fs(1)h, Homeotic protein female sterile, Drosophila melanogaster [P13709]

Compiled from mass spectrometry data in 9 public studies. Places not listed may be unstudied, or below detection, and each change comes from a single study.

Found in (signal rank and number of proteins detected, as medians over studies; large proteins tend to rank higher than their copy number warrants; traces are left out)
• head	#2000 of 5800 (2 studies, 1800 to 2200)
• S2R+ cells	#1900 of 4200 (1 study)
• prepupa	#3800 of 6900 (1 study)

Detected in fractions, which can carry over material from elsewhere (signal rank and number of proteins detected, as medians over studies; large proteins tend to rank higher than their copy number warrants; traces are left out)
• Kc167 cells, nucleus	#390 of 3600 (1 study)
• L2-4 cells, final pellet	#530 of 3300 (1 study)
• embryo, nucleus	#550 of 3600 (1 study)

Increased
• Drosophila S2R+ cells; Fl(2)d knockdown vs lacZ control knockdown: 1.7-fold (n=4)

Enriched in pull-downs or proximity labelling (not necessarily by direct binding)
• anti-FLAG pull-downs from nuclear extracts of Drosophila S2 cells; FLAG-dIntS13 wild-type pull-down vs naive cells pull-down: 2.2-fold (n=3)
• nuclear extracts of Drosophila S2 cells; hangover-GFP anti-GFP IP vs untagged control anti-GFP IP: 17-fold (n=3)